## BT_3237 (Substrate import-associated zinc metallohydrolase lipoprotein), Bacteroides thetaiotaomicron [Q8A2R8]

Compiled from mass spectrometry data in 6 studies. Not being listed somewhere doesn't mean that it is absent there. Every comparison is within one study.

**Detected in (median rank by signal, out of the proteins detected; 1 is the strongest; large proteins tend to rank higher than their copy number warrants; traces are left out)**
- cultured cells	no. 380 of 2000 (2 studies, 330 to 430)

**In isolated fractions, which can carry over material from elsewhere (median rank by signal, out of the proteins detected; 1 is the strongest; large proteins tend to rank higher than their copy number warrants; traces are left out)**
- cultured cells, outer membrane vesicles	no. 88 of 760 (1 study)
- cultured cells, membranes	no. 540 of 3200 (1 study)

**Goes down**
- bamH deletion vs wild type — total membrane fraction of Bacteroides thetaiotaomicron VPI-5482 cultured anaerobically in rich medium — 1.8x (n=3)
- co-culture with Agathobacter rectalis vs mono-culture — Bacteroides thetaiotaomicron grown anaerobically in mGAM medium — 1.6x (n=4)
- glucose-6-phosphate dehydrogenase (BT1221) deletion vs wild type — outer membrane vesicles from cultures of Bacteroides thetaiotaomicron VPI-5482 — 2.8x (n=5)
- BT1221 (G6PDH) deletion vs wild type — whole cells of Bacteroides thetaiotaomicron VPI-5482 — 3.5x (n=6)
- rokA (glucokinase) deletion vs wild type — whole cells of Bacteroides thetaiotaomicron VPI-5482 — 1.6x (n=5)
- rokA deletion in ppGpp0 background vs ppGpp0 alone — whole cells of Bacteroides thetaiotaomicron VPI-5482 — 2.1x (n=6)

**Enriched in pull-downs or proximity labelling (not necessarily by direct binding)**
- B12-ABP probe vs unlabeled vitamin B12, both clicked with biotin-azide — streptavidin enrichment from Bacteroides thetaiotaomicron cells grown in minimal medium — 2.7x (n=4)